PLEKHA5 (Pleckstrin homology domain-containing family A member 5), Homo sapiens (entries 1 to 211 of 633)

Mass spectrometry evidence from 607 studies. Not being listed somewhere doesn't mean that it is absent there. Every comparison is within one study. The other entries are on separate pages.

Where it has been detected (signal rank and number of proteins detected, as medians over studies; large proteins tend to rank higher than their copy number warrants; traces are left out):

- ovarian clear cell carcinoma cells | #260 of 6100 (1 study)
- myotubes | #250 of 4800 (1 study)
- embryoid bodies | #480 of 7200 (1 study)
- LM2 cells | #550 of 7400 (1 study)
- mesangial cells | #630 of 6800 (1 study)
- tumor | #700 of 6200 (1 study)
- K029A cells | #770 of 6600 (1 study)
- renal proximal tubular epithelial cells | #930 of 7500 (1 study)
- renal proximal tubular epithelial cells (Homo sapiens with BK polyomavirus) | #950 of 7500 (1 study)
- kidney tubulointerstitium | #930 of 6800 (1 study)
- cultured breast cell line | #960 of 6900 (1 study)
- KBM-7 cells | #1000 of 7500 (1 study)
- RCC4 cells | #970 of 6300 (1 study)
- LS1034 cells | #1100 of 7900 (1 study)
- prefrontal cortex | #1200 of 8500 (1 study)
- D283 Med cells | #1200 of 9600 (1 study)
- N/TERT-1 keratinocytes | #1100 of 6900 (1 study)
- foreskin fibroblasts | #1200 of 7200 (1 study)
- luminal progenitor cells | #1000 of 5800 (1 study)
- HCCLM3 cells | #1100 of 5800 (1 study)
- SU.86.86 cells | #1300 of 7900 (1 study)
- MKL-1 cells (Homo sapiens with Merkel cell polyomavirus) | #940 of 3900 (1 study)
- A-498 cells | #1300 of 7400 (1 study)
- kidney tubular epithelial cells | #1500 of 9200 (1 study)
- iPSC-derived neuronal cells | #1400 of 7600 (1 study)
- OVCAR-8 cells | #1300 of 6600 (1 study)
- embryonic stem cells | #1300 of 7100 (6 studies, 770 to 2700)
- NT2-D1 cells | #1100 of 4800 (1 study)
- MEL202 R625G-DEG cells | #1500 of 7900 (1 study)
- SNU-C5 cells (Homo sapiens with Escherichia coli) | #1600 of 9100 (1 study)
- brain organoids (Homo sapiens with Oropouche virus) | #1200 of 5200 (1 study)
- trophectoderm-like cells | #1600 of 8600 (1 study)
- SNU-C5 cells | #1500 of 8000 (1 study)
- cardiac organoids | #1300 of 5200 (2 studies, 900 to 1600)
- kidney tubules | #1200 of 5000 (1 study)
- Huh7 cells (Homo sapiens with MERS coronavirus) | #1500 of 6900 (1 study)
- iPSC-derived neural cells | #1600 of 8300 (1 study)
- H9 embryonic stem cells | #1200 of 4600 (1 study)
- HD-MB03 cells | #1200 of 4300 (2 studies, 900 to 1500)
- iPSC-derived astrocytes (Homo sapiens with JC polyomavirus) | #1600 of 7600 (1 study)
- 1BR3-hTERT cells | #1600 of 7400 (1 study)
- iPSC-derived retinal pigment epithelium | #1600 of 7600 (1 study)
- kidney cortex | #1400 of 6200 (1 study)
- LPS141 cells | #1500 of 6600 (1 study)
- OMM2.5 cells | #1100 of 3400 (1 study)
- heart left ventricle | #1400 of 5500 (3 studies, 350 to 2800)
- Huh7 cells (Homo sapiens with Severe acute respiratory syndrome coronavirus 2) | #1500 of 5900 (2 studies, 1000 to 1900)
- SCC13 cells | #1300 of 4400 (1 study)
- induced neurons | #1600 of 6700 (4 studies, 940 to 2700)
- SK-MEL-239 cells | #1400 of 4700 (1 study)
- UPMM3 cells | #1100 of 3200 (1 study)
- KYSE-270 cells | #1800 of 8300 (1 study)
- pancreatic duct-like organoids | #1500 of 5200 (2 studies, 770 to 2200)
- NT2 cells | #1600 of 6100 (2 studies, 820 to 2400)
- urothelial cells (Homo sapiens with BK polyomavirus) | #1800 of 7500 (1 study)
- MRC-5 cells | #1600 of 5900 (1 study)
- stem cell-derived cardiomyocyte aggregates | #1300 of 4000 (1 study)
- urothelial cells | #1800 of 7500 (1 study)
- lung | #2100 of 9800 (2 studies, 2100 to 2200)
- honeycomb cyst airway | #1300 of 3500 (1 study)
- cortical organoids | #1400 of 4100 (2 studies, 870 to 1900)
- lentoid bodies | #2000 of 8700 (1 study)
- right atrium | #1600 of 5200 (2 studies, 1200 to 2000)
- Huh7 cells | #1900 of 7500 (8 studies, middle half 1100 to 3400)
- 2102Ep cells | #1300 of 3200 (1 study)
- Huh7 cells (Homo sapiens with SARS coronavirus) | #1800 of 6500 (1 study)
- pancreas | #1800 of 6300 (2 studies, 1700 to 1900)
- induced pluripotent stem cells | #1900 of 7300 (17 studies, middle half 1800 to 2600)
- nasal epithelium ALI culture | #1500 of 4300 (1 study)
- HAP1 cells | #1900 of 7100 (11 studies, middle half 1500 to 2700)
- HPAC cells | #1800 of 6100 (1 study)
- bronchial epithelial cells | #1700 of 5500 (1 study)
- stem cell-derived cerebral organoids | #1700 of 5600 (1 study)
- HK-2 cells (Homo sapiens with Severe acute respiratory syndrome coronavirus 2) | #1500 of 4300 (1 study)
- colorectal cancer organoids | #1800 of 6200 (3 studies, 1100 to 4300)
- giant cell tumor of bone cells | #2000 of 7000 (1 study)
- SK-MEL-2 cells | #1900 of 6600 (1 study)
- VCaP cells | #2000 of 7100 (1 study)
- nasal epithelium ALI culture (Homo sapiens with Severe acute respiratory syndrome coronavirus 2) | #1600 of 4300 (1 study)
- MRC-5 cells (Homo sapiens with Simian adenovirus Y25 with Severe acute respiratory syndrome coronavirus 2) | #1800 of 5900 (1 study)
- induced hepatocytes | #1800 of 5900 (1 study)
- bronchial epithelial cells (Homo sapiens with Severe acute respiratory syndrome coronavirus 2) | #1800 of 5400 (1 study)
- HFFF2 cells | #2000 of 6700 (1 study)
- SK-MEL-28 cells | #2500 of 11000 (1 study)
- interventricular septum | #1800 of 5400 (1 study)
- T24 cells | #2100 of 7700 (2 studies, 1500 to 2800)
- synovial membrane | #2000 of 7000 (1 study)
- metastatic tumor | #1100 of 2100 (1 study)
- breast tumor | #1700 of 4700 (2 studies, 720 to 2700)
- iPSC-derived cardiomyocytes | #1900 of 6100 (6 studies, 490 to 3200)
- iPSC-derived cardiac cells | #2000 of 6800 (1 study)
- UMRC-2 cells | #1200 of 2400 (1 study)
- hepatic progenitor cells | #1400 of 3400 (1 study)
- ChiPS4 cells | #1600 of 3900 (1 study)
- JHOC-5 cells | #2100 of 6900 (2 studies, 2100 to 2200)
- bronchial epithelial cells (Homo sapiens with Severe acute respiratory syndrome-related coronavirus) | #1900 of 5400 (1 study)
- 92-1 cells | #1400 of 2900 (1 study)
- kidney organoids | #1700 of 4200 (1 study)
- KGN cells | #1800 of 4600 (2 studies, 840 to 2700)
- DAOY cells | #2200 of 7000 (1 study)
- Calu-3 cells (Homo sapiens with Severe acute respiratory syndrome coronavirus 2) | #2300 of 7400 (4 studies, 1300 to 2500)
- Calu-3 cells | #2300 of 7400 (2 studies, 2200 to 2400)
- MDA-MB-231 cells | #2000 of 5700 (23 studies, middle half 1400 to 2300)
- midbrain organoids | #2100 of 6300 (1 study)
- COR-L24 cells | #2500 of 8500 (1 study)
- left ventricle myocardium | #1400 of 2800 (1 study)
- pericytes (Homo sapiens with Human immunodeficiency virus 1 with Severe acute respiratory syndrome coronavirus 2) | #2200 of 6500 (1 study)
- pericytes (Homo sapiens with Severe acute respiratory syndrome coronavirus 2) | #2200 of 6500 (1 study)
- telencephalic organoids | #2100 of 5900 (1 study)
- SW1990 cells | #2300 of 7000 (1 study)
- SW1710 cells | #1400 of 2500 (1 study)
- pericytes | #2200 of 6500 (1 study)
- Hs 578T cells | #2100 of 5600 (2 studies, 1600 to 2500)
- kidney | #1600 of 3600 (6 studies, 700 to 2800)
- air-liquid interface bronchial epithelial cultures (Homo sapiens with Rhinovirus C) | #1200 of 1900 (1 study)
- OKF6/TERT1 cells | #1800 of 4100 (1 study)
- proximal tubular epithelial cells | #2200 of 6400 (1 study)
- brainstem organoids | #1500 of 3000 (1 study)
- left ventricle | #2200 of 6200 (3 studies, 2100 to 2900)
- skin tumor | #2300 of 6500 (1 study)
- H441 cells | #2500 of 7600 (3 studies, 2000 to 2500)
- MNT-1 cells | #2200 of 5800 (2 studies, 2000 to 2400)
- cancer-associated fibroblasts | #2400 of 6700 (2 studies, 2000 to 2700)
- 293T cells (Homo sapiens with Severe acute respiratory syndrome coronavirus 2) | #2500 of 7600 (1 study)
- Panc 10.05 cells | #2100 of 5500 (1 study)
- 293T cells | #2500 of 7600 (1 study)
- WM-266-4 cells | #1400 of 2500 (1 study)
- LS180 cells | #3000 of 11000 (1 study)
- fibroblasts (Homo sapiens with Murine respirovirus) | #2500 of 7300 (1 study)
- Caco-2 cells (Homo sapiens with Severe acute respiratory syndrome coronavirus 2) | #2100 of 5100 (4 studies, 1900 to 3000)
- HFFF-TERT fibroblasts (Homo sapiens with human cytomegalovirus) | #2500 of 7300 (1 study)
- urothelial tumoroids | #1800 of 3800 (1 study)
- NCI-H1975 cells | #2600 of 7900 (1 study)
- lymphoma cell lines | #2800 of 9100 (1 study)
- neural stem cells | #2700 of 8400 (2 studies, 2000 to 3500)
- glioma stem cells | #2800 of 8500 (2 studies, 1300 to 4200)
- ARPE-19 cells | #2400 of 6600 (2 studies, 1600 to 3300)
- iPSC-derived myoblasts | #2300 of 5700 (1 study)
- hTERT RPE-1 cells | #2700 of 7800 (2 studies, 1800 to 3600)
- U2OS cells | #2500 of 6500 (14 studies, middle half 1700 to 3000)
- hESC-derived organoids | #2600 of 7200 (1 study)
- valve interstitial cells | #2700 of 7600 (1 study)
- heart | #2000 of 4200 (3 studies, 1700 to 3000)
- esophagus | #2400 of 5800 (3 studies, 1800 to 2700)
- ERα-CALUX cells | #2100 of 4700 (1 study)
- iPSC-derived cortical neurons | #2100 of 4600 (1 study)
- neural stem cell spheroids | #1600 of 2600 (1 study)
- UPMM2 cells | #1700 of 3000 (1 study)
- iPSC-derived neurons | #2600 of 6600 (5 studies, 780 to 3400)
- 451Lu cells | #2000 of 4000 (1 study)
- cerebral cortex | #2400 of 5600 (1 study)
- T-ALL cells | #2700 of 7500 (1 study)
- Hep3B2.1-7 cells | #2600 of 6600 (1 study)
- pluripotent stem cell-derived neurons | #2000 of 4100 (1 study)
- cultured adipocytes | #2500 of 6000 (1 study)
- ReN-derived astrocytes | #1500 of 2300 (1 study)
- Caco-2 cells | #2300 of 5200 (5 studies, 1900 to 3600)
- iPSC-derived midbrain progenitor cells | #2600 of 6700 (1 study)
- PSN1 cells | #3000 of 8900 (1 study)
- osteosarcoma cells | #2700 of 7100 (1 study)
- colon cancer cells | #2600 of 6100 (1 study)
- adrenal gland | #2700 of 6900 (2 studies, 2400 to 3000)
- LX-2 cells | #2800 of 7300 (2 studies, 2600 to 3100)
- urothelial tumor cells | #2000 of 3700 (1 study)
- mesenchymal stem cells | #2700 of 6900 (2 studies, 1500 to 3900)
- KM12L4a cells | #2500 of 5600 (1 study)
- KM12C cells | #2700 of 6800 (1 study)
- craniopharyngioma | #2400 of 5300 (1 study)
- VL-17A cells | #2600 of 6100 (1 study)
- iPS cells | #2800 of 7100 (2 studies, 2100 to 3500)
- Ewing sarcoma cells | #2800 of 7300 (1 study)
- BxPC-3 cells | #1900 of 3400 (2 studies)
- gastric cancer cell lines | #2900 of 7500 (1 study)
- skin | #2400 of 5200 (1 study)
- WM239A cells | #2800 of 7200 (1 study)
- left atrium | #2400 of 5300 (1 study)
- EBC-1 cells | #2800 of 7100 (1 study)
- MDA-MB-231-LM2 cells | #2500 of 5600 (1 study)
- epithelium overlying fibroblastic foci | #1700 of 2500 (1 study)
- 1321N1 cells | #3500 of 11000 (1 study)
- SK-MEL-147 cells | #3000 of 8000 (1 study)
- KM12SM cells | #2800 of 6700 (1 study)
- medulloblastoma tumor | #3100 of 8300 (1 study)
- TT cells | #3100 of 8100 (1 study)
- pancreatic neuroendocrine neoplasm | #2900 of 7000 (1 study)
- metastatic pancreatic ductal adenocarcinoma tumor | #2900 of 7000 (1 study)
- pancreatic tumor | #3100 of 8200 (2 studies, 1900 to 4300)
- intrahepatic cholangiocarcinoma cell lines | #1800 of 2700 (1 study)
- bone marrow mesenchymal stem cells | #2900 of 7100 (1 study)
- pluripotent stem cells | #2600 of 5600 (1 study)
- articular chondrocytes | #3000 of 7200 (1 study)
- low-grade serous ovarian carcinoma cell lines | #2600 of 5500 (1 study)
- differentiated neurons | #2000 of 3200 (1 study)
- N/TERT keratinocytes | #2400 of 4700 (1 study)
- cerebral organoids | #2800 of 6500 (6 studies, 1900 to 4300)
- HFF-1 cells | #2600 of 5400 (3 studies, 2400 to 2900)
- GAMG cells | #2900 of 7000 (2 studies, 2800 to 3100)
- A549 cells (Homo sapiens with Influenza A virus) | #3300 of 8800 (2 studies, 3000 to 3600)
- hepatocyte-like cells | #2000 of 3300 (1 study)
- small airway | #1800 of 2600 (1 study)
- GSC456 glioblastoma stem cells | #3000 of 7000 (1 study)
- HT-1080 cells | #3300 of 8500 (2 studies, 2500 to 4100)
- MFM223 and MDA-MB-231 cells | #3000 of 6900 (1 study)
- osteoblasts | #3000 of 7100 (1 study)
- aortic endothelial cells | #3300 of 8600 (1 study)
- iPSC-derived astrocytes | #3000 of 6900 (3 studies, 2800 to 3500)
- BT-549 cells | #3000 of 7000 (3 studies, 1300 to 3300)
- WaGa cells (Homo sapiens with Merkel cell polyomavirus) | #2300 of 4200 (1 study)
- A549-ACE2 cells (Homo sapiens with Severe acute respiratory syndrome coronavirus 2) | #2900 of 6300 (1 study)
- K562 cells | #3000 of 7100 (13 studies, middle half 2400 to 3900)
- HLE-B3 cells | #2500 of 4600 (1 study)